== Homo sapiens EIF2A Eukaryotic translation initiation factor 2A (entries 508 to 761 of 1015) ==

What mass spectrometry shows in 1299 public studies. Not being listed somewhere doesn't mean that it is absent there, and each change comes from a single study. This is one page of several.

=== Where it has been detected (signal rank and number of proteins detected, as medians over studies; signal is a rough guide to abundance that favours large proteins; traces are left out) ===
AML blasts; #1600 of 5800 (2 studies, 1300 to 2000)
articular chondrocytes; #1800 of 7200 (1 study)
BEAS-2B cells; #1600 of 5100 (2 studies, 1500 to 1700)
ARPE-19 cells; #1800 of 6600 (2 studies, 1600 to 1900)
HMEC-1 cells; #1300 of 3300 (1 study)
mobilized peripheral blood CD34+ cells; #2000 of 8300 (1 study)
naive T cells; #1600 of 5400 (1 study)
induced regulatory T cells; #1300 of 3500 (1 study)
neuroepithelial stem cells; #1200 of 3200 (1 study)
peripheral blood leukemia cells; #1700 of 5600 (3 studies, 1500 to 1900)
Hs68 cells; #750 of 1200 (1 study)
2102Ep cells; #1300 of 3200 (1 study)
podocytes; #1200 of 2900 (1 study)
monocytes; #1200 of 2900 (4 studies, 900 to 1700)
OMM2.3 cells; #1300 of 3300 (1 study)
cartilage chondrocytes; #1200 of 3100 (1 study)
stratum corneum; #1300 of 3500 (1 study)
peripheral blood mononuclear cells; #1700 of 5900 (5 studies, 1100 to 3000)
iPSC-derived podocytes; #1300 of 3400 (1 study)
SK-HEP-1 cells; #1400 of 3600 (1 study)
olfactory neuroepithelial cells; #1200 of 2900 (1 study)
enteroids; #1800 of 6300 (1 study)
intestinal epithelial cell monolayers; #1700 of 5500 (1 study)
C-33 A cells; #840 of 1400 (1 study)
breast cell lines; #1100 of 2300 (1 study)
hippocampal graft (Homo sapiens with Mus musculus); #2000 of 7600 (1 study)
N/TERT-1 keratinocytes; #1900 of 6900 (1 study)
synovial fibroblasts; #1500 of 4100 (2 studies, 1400 to 1500)
myoblasts; #1200 of 2700 (2 studies, 1100 to 1200)
jejunal enteroids; #1900 of 6700 (1 study)
CHLA-266 cells; #1200 of 2700 (1 study)
iPSC-derived astrocytes; #1900 of 6800 (4 studies, 900 to 2900)
nasal epithelium ALI culture (Homo sapiens with Severe acute respiratory syndrome coronavirus 2); #1500 of 4300 (1 study)
monocyte-derived macrophages; #1600 of 5000 (8 studies, middle half 1400 to 1900)
memory T cells; #1700 of 5500 (1 study)
UMRC-2 cells; #1100 of 2400 (1 study)
H460 cells; #1600 of 4800 (2 studies)
monocytes (Homo sapiens with Zika virus); #1200 of 2800 (1 study)
naive B cells; #1300 of 3300 (2 studies, 1200 to 1500)
nasal epithelium ALI culture; #1500 of 4300 (1 study)
SK-OV-3 cells; #1500 of 4400 (4 studies, 1400 to 2300)
H1688 cells; #1100 of 2200 (1 study)
QBI-293 cells; #2000 of 7000 (1 study)
prostate cancer organoids; #2000 of 7100 (1 study)
pancreatic duct-like organoids; #1700 of 5000 (2 studies, 920 to 2400)
WI-38 cells; #1200 of 2500 (1 study)
SU-DIPGXIII cells; #1200 of 2600 (1 study)
skeletal muscle; #1400 of 3700 (6 studies, 220 to 1800)
Merkel cell carcinoma xenograft tumor (Homo sapiens with Mus musculus); #2500 of 11000 (1 study)
cortical organoids; #1700 of 4900 (4 studies, 1000 to 1900)
IMR-90 cells; #2100 of 7500 (1 study)
HEK293T cells (Homo sapiens with Severe acute respiratory syndrome coronavirus 2); #1700 of 5200 (1 study)
pancreatic ductal adenocarcinoma xenograft (Homo sapiens with Mus musculus); #1300 of 2800 (1 study)
CD8+ T cells; #1200 of 2600 (3 studies, 1100 to 1300)
placental villi; #1400 of 3200 (1 study)
coronary artery smooth muscle cells; #1500 of 3600 (2 studies, 1400 to 1500)
RMG-1 cells; #1200 of 2500 (1 study)
pancreatic tumor epithelium; #1400 of 3200 (1 study)
intestine; #1200 of 2600 (1 study)
vertebra bone marrow; #1800 of 5400 (1 study)
iPSC-derived cortical neurons; #1800 of 5500 (2 studies, 1800 to 1900)
HMy2.C1R cells; #2200 of 7700 (1 study)
patient-derived glioblastoma cells; #1600 of 4100 (1 study)
NCM460 cells; #900 of 1300 (1 study)
microglia; #2100 of 7200 (1 study)
intrahepatic cholangiocarcinoma cell lines; #1300 of 2700 (1 study)
MKL-1 cells (Homo sapiens with Merkel cell polyomavirus); #1600 of 3900 (1 study)
BT12 cells; #1200 of 2400 (1 study)
primary hepatocytes; #1800 of 5400 (2 studies)
placental villi (Homo sapiens with Zika virus); #1400 of 3200 (1 study)
mature monocyte-derived dendritic cells; #1500 of 3800 (1 study)
epidermis of skin equivalent; #1500 of 3700 (1 study)
liver metastasis; #2100 of 7000 (1 study)
pancreatic cancer cells; #2000 of 6300 (3 studies, 1800 to 2700)
SK-BR-3 cells; #1900 of 5600 (3 studies, 840 to 2300)
iPSC-derived microglia; #2100 of 6700 (2 studies, 1700 to 2500)
MUTZ-3 cells; #1600 of 4200 (1 study)
QH cells; #1500 of 3500 (1 study)
CD34+ bone marrow cells; #1600 of 4100 (1 study)
colon goblet cells; #2100 of 6800 (1 study)
colon organoids; #1500 of 3300 (3 studies, 1100 to 1500)
hTERT-BJ-5ta fibroblasts; #1200 of 2300 (1 study)
prefrontal cortex; #2400 of 8500 (1 study)
iPSC-derived macrophages; #1700 of 4500 (4 studies, 1500 to 2400)
lung microvascular endothelial cells; #1700 of 4600 (1 study)
cortical plate; #1300 of 2600 (1 study)
left ventricle; #1900 of 5600 (4 studies, 1400 to 2500)
heart; #1700 of 4200 (1 study)
cardiac fibroblasts; #1500 of 3200 (2 studies, 1100 to 1900)
mature monocyte-derived dendritic cells (Homo sapiens with human herpesvirus 2); #1600 of 3800 (1 study)
spleen; #1500 of 3200 (1 study)
colorectal adenoma; #1900 of 5200 (2 studies, 1500 to 2300)
foreskin fibroblasts; #1400 of 3000 (3 studies, 1200 to 1700)
choroid plexus organoids; #2100 of 6300 (1 study)
451Lu cells; #1600 of 4000 (1 study)
mature monocyte-derived dendritic cells (Homo sapiens with human herpesvirus 1); #1600 of 3800 (1 study)
MO3.13 cells; #1200 of 2000 (3 studies, 600 to 1200)
HEL cells; #2000 of 5500 (1 study)
monocyte-derived mature dendritic cells (Homo sapiens with Human alphaherpesvirus 2); #1600 of 3900 (1 study)
left atrium; #1900 of 5300 (1 study)
KM12C cells; #2200 of 6800 (1 study)
Huh-7 Lunet cells; #1400 of 2700 (1 study)
platelets; #1600 of 3500 (4 studies, 1400 to 2300)
monocyte-derived mature dendritic cells; #1700 of 3900 (1 study)
metastatic pancreatic ductal adenocarcinoma tumor; #2200 of 7000 (1 study)
peripheral blood leukocytes; #1700 of 4100 (1 study)
intestinal organoid monolayers (Homo sapiens with microbial community); #2100 of 6300 (1 study)
BT40 cells; #1800 of 4600 (1 study)
neutrophils; #1400 of 2700 (2 studies, 1100 to 1700)
BeWo b30 cells; #1700 of 4000 (1 study)
thoracic aorta; #2200 of 6800 (1 study)
bone marrow mesenchymal progenitor cells; #1600 of 3500 (1 study)
cardiac organoids; #2000 of 5100 (2 studies, 1700 to 2200)
skin tumor; #2200 of 6500 (1 study)
tumor interstitial fluid; #1300 of 2200 (1 study)
melanoma tumor; #1400 of 2700 (1 study)
double-positive cells; #2100 of 5800 (1 study)
honeycomb cyst airway; #1600 of 3500 (1 study)
peripheral blood AML blasts; #2000 of 5500 (1 study)
brainstem organoids; #1500 of 3000 (1 study)
HFF-1 cells (Homo sapiens with Monkeypox virus); #1500 of 3000 (1 study)
midbrain organoids; #1800 of 4400 (2 studies, 1600 to 2000)
monocyte-derived mature dendritic cells (Homo sapiens with Human alphaherpesvirus 1); #1700 of 3900 (1 study)
H1944 cells; #1400 of 2700 (1 study)
neurons; #2100 of 5800 (1 study)
glioblastoma tumor; #1600 of 3100 (1 study)
Huh7 xenograft tumor (Homo sapiens with Mus musculus); #1900 of 4400 (1 study)
ventricular zone; #1400 of 2600 (1 study)
neural stem cell spheroids; #1500 of 2600 (1 study)
CuFi-5 cells; #1700 of 3700 (1 study)
HepaRG cells; #1400 of 2400 (1 study)
colon mucosa; #1900 of 4200 (3 studies, 1800 to 2400)
AMO-1 cells; #1800 of 3900 (2 studies, 1200 to 2400)
monocyte-derived dendritic cells; #1300 of 2100 (1 study)
valve interstitial cells; #2500 of 7600 (1 study)
H1975 cells; #1600 of 3000 (1 study)
gingival crevicular fluid (Homo sapiens with microbial community); #1400 of 2500 (1 study)
telencephalic organoids; #2200 of 5900 (1 study)
white matter; #2400 of 6900 (1 study)
left atrial appendage; #1400 of 2200 (1 study)
ovarian carcinoma; #2000 of 4400 (1 study)
epidermis; #1500 of 2600 (1 study)
iPSC-derived midbrain progenitor cells; #2400 of 6700 (1 study)
rectal cancer; #1900 of 4000 (1 study)
breast; #2400 of 6600 (2 studies, 1100 to 3700)
myotubes; #1500 of 2500 (3 studies, 1300 to 3100)
tumor-associated macrophages; #2000 of 4700 (2 studies, 1400 to 2700)
placenta; #1400 of 2100 (2 studies, 1000 to 1700)
SGBS preadipocytes; #1500 of 2600 (1 study)
transplanted colon organoids; #2100 of 4700 (1 study)
skin; #1800 of 3600 (8 studies, middle half 1600 to 2000)
NUGC-4 cells; #1500 of 2300 (1 study)
ABC-1 cells; #1700 of 3300 (1 study)
kidney tubulointerstitium; #2500 of 6800 (1 study)
CD4+ CAR-T cells; #2200 of 5100 (1 study)
low-density neutrophils; #1700 of 3200 (1 study)
tear fluid; #1700 of 3100 (2 studies, 1400 to 2000)
right atrium; #2200 of 5200 (2 studies, 2000 to 2400)
macrophages; #1900 of 3900 (1 study)
myospheres; #1500 of 2500 (1 study)
colorectal tumor; #2000 of 4000 (5 studies, 1100 to 3000)
iPSC-derived cardioids; #2100 of 4600 (1 study)
bone marrow leukemic blasts; #1400 of 2200 (1 study)
hESC-derived organoids; #2700 of 7200 (1 study)
thymus; #1800 of 3100 (1 study)
paraganglioma; #1900 of 3500 (1 study)
3D bone model; #1800 of 3300 (1 study)
OV231 cells; #2700 of 7200 (1 study)
hepatic stellate cells; #2600 of 6400 (1 study)
stem cell-derived cardiomyocyte aggregates; #2000 of 4000 (1 study)
sperm; #2600 of 6800 (2 studies, 1600 to 3700)
astrocytes (Homo sapiens with Severe acute respiratory syndrome coronavirus 2); #2400 of 5600 (1 study)
adipocytes; #2000 of 3700 (2 studies, 1200 to 2700)
patient-derived tumoroids; #2600 of 6600 (1 study)
liver spheroids; #2500 of 5900 (1 study)
LGG275 astrocytoma cells; #2400 of 5300 (1 study)
PEO1 cells; #2600 of 6300 (1 study)
breast tumor; #2200 of 4400 (6 studies, 1500 to 2700)
regulatory T cells; #1800 of 3100 (1 study)
CD3+ T cells; #1800 of 3100 (1 study)
bronchoalveolar lavage fluid; #1900 of 3300 (2 studies, 1400 to 2400)
induced hepatocytes; #2500 of 5900 (1 study)
pelvis bone marrow; #2400 of 5500 (1 study)
astrocytes; #2100 of 4000 (3 studies, 1100 to 2200)
craniopharyngioma; #2000 of 3600 (1 study)
conventional CD4+ T cells; #1800 of 3000 (1 study)
HSMM-C3 cells; #2200 of 4100 (1 study)
urinary bladder; #2300 of 4600 (1 study)
brown adipocytes; #1900 of 3100 (1 study)
kidney; #2300 of 4500 (3 studies, 2200 to 2600)
jejunal mucosa; #2700 of 6400 (1 study)
vertebra; #2600 of 5700 (1 study)
astrocytes (Homo sapiens with Human immunodeficiency virus 1 with Severe acute respiratory syndrome coronavirus 2); #2600 of 5600 (1 study)
epithelial cells; #1800 of 2900 (1 study)
CD8+ T cell clones; #1800 of 2800 (1 study)
temporal cortex; #2400 of 4800 (2 studies, 2100 to 2700)
skin-derived mast cells; #2200 of 4100 (1 study)
liver; #2400 of 4800 (16 studies, middle half 2200 to 2900)
blood neutrophils; #2300 of 4500 (3 studies, 1500 to 2700)
adrenal gland; #2900 of 6900 (2 studies)
occipital cortex; #2200 of 3800 (1 study)
glioblastoma primary cells; #2000 of 3200 (1 study)
olfactory mucosa; #2100 of 3300 (1 study)
myocardium; #2800 of 6000 (1 study)
B cells; #1900 of 2900 (3 studies, 970 to 3100)
pheochromocytoma cells; #2200 of 3600 (1 study)
brain; #2600 of 5100 (3 studies, 2100 to 3400)
jejunal enterocytes; #2900 of 6200 (1 study)
teratoma; #2200 of 3400 (1 study)
differentiated neurons; #2100 of 3200 (1 study)
pancreatic neuroendocrine neoplasm; #3100 of 7000 (1 study)
kidney cortex; #2100 of 3100 (3 studies, 670 to 2100)
iPSC-derived midbrain dopaminergic neurons; #3100 of 6800 (2 studies, 2700 to 3500)
proximal tubular epithelial cells; #3000 of 6400 (1 study)
chronic lymphocytic leukemia cells; #2400 of 3800 (3 studies, 1500 to 2700)
muscle-tendon tissue; #2100 of 3000 (1 study)
femoral artery; #2300 of 3600 (1 study)
RH36 cells; #2500 of 4300 (1 study)
endometrium; #2400 of 4000 (1 study)
hepatocyte spheroids; #2200 of 3200 (3 studies, 810 to 2500)
pancreatic islets; #2700 of 4700 (3 studies, 1800 to 2800)
kidney organoids; #2400 of 3800 (2 studies, 2400 to 2500)
C3A cells; #2300 of 3400 (1 study)
hepatocytes; #2500 of 4000 (6 studies, 990 to 3300)
interventricular septum; #3000 of 5400 (1 study)
aortic valve; #2500 of 3800 (1 study)
CHME3 cells; #2600 of 3800 (1 study)
carotid atherosclerotic plaque; #2800 of 4400 (1 study)
cultured adipocytes; #3300 of 6000 (1 study)
pelvis; #3100 of 5400 (1 study)
cerebral cortex; #3400 of 6200 (2 studies, 2800 to 3900)
brainstem; #2700 of 4000 (1 study)
skull; #3100 of 5100 (1 study)
pluripotent stem cell-derived neurons; #2800 of 4100 (1 study)
hippocampus; #2900 of 4100 (2 studies, 2800 to 2900)
thyroid gland; #2900 of 4100 (2 studies, 2800 to 3000)
dentate gyrus; #3200 of 4900 (1 study)
bile duct; #3100 of 4600 (1 study)
high-grade glioma; #3100 of 4600 (1 study)
anterior lens capsule; #3600 of 5500 (1 study)

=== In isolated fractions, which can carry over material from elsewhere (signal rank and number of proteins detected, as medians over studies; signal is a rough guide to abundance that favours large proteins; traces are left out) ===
HEK293F cells, sucrose cushion pellet; #190 of 2000 (1 study)
fibroblasts, organelles; #350 of 6700 (1 study)
fibroblasts, organelles (Homo sapiens with Murine respirovirus); #350 of 6700 (1 study)
fibroblasts, culture medium; #250 of 1700 (1 study)
LS1034 cells, culture medium; #460 of 5700 (1 study)
K562 cells, NP-40-soluble fraction; #480 of 5400 (1 study)
pancreatic cancer cell lines, culture medium; #450 of 4100 (1 study)
RPE1 cells, chromatin; #480 of 4600 (1 study)
lung cancer cell lines, culture medium; #470 of 4100 (1 study)
HNSCC cell lines, culture medium; #430 of 3000 (1 study)
SUIT-2 cells, culture medium; #350 of 1900 (1 study)
NCI-H2081 cells, culture medium; #310 of 1400 (1 study)
A431 cells, culture medium; #270 of 1100 (1 study)
cancer-associated fibroblasts, culture medium; #550 of 4100 (1 study)